**Homo sapiens ATP-sensitive inward rectifier potassium channel 10 (KCNJ10)**

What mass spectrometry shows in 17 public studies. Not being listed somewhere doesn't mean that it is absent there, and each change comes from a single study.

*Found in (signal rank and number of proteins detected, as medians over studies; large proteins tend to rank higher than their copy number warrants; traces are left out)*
* CA1 region of hippocampus — no. 1400 of 5300 (1 study)
* parietal cortex — no. 1800 of 3700 (1 study)
* entorhinal cortex — no. 2500 of 4800 (1 study)
* hippocampus — no. 2700 of 5300 (1 study)
* brainstem — no. 2400 of 4000 (1 study)
* white matter — no. 3500 of 6900 (1 study)
* cerebral cortex — no. 3400 of 6200 (2 studies)
* perirhinal cortex — no. 3000 of 4900 (1 study)
* brain — no. 3500 of 6300 (1 study)
* prefrontal cortex — no. 4300 of 8500 (1 study)
* kidney cortex — no. 3900 of 6200 (1 study)
* kidney tubulointerstitium — no. 4700 of 6800 (1 study)

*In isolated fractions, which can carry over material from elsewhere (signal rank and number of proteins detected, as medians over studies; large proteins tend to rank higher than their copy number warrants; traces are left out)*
* brain white matter, myelin — no. 980 of 4600 (1 study)
* angular gyrus, sarkosyl-insoluble fraction — no. 1900 of 7500 (1 study)

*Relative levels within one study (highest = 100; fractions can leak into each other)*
* Jurkat cells 100, SK-N-AS cells 38, HEK293T cells 33, CAL-33 cells 27

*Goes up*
* WEHI-092 (6 h) vs DMSO [human MDA-MB-231 breast cancer cells]: 2× (n=5)
* day 3 vs day 0 of neuronal induction, 2D culture [human ReNcell neural stem cells differentiated into neurons]: 2.9× (n=2)
* day 8 vs day 0 of neuronal induction, 2D culture [human ReNcell neural stem cells differentiated into neurons]: 2.9× (n=2)
* day 18 vs day 0 of neuronal induction, 2D culture [human ReNcell neural stem cells differentiated into neurons]: 2.7× (n=2)
* day 8 vs day 0 of neuronal induction, 3D culture [human ReNcell neural stem cells differentiated into neurons]: 1.9× (n=2)
* day 18 vs day 0 of neuronal induction, 3D culture [human ReNcell neural stem cells differentiated into neurons]: 2.4× (n=2)

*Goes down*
* development group (neonates and infants) vs children and adults [brain microvessels isolated from post-mortem human cortex]: 4× (n=10)

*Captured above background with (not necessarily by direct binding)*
* probe XO44 (2 µM, 1 h) vs DMSO [probe-labelled proteins enriched by NeutrAvidin pull-down from human Jurkat cells]: 7.1× (n=3)

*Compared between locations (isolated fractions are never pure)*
* isolated cerebral vessels vs bulk cortical tissue [cortical brain tissue of healthy adult humans]: 2.3× lower (n=4)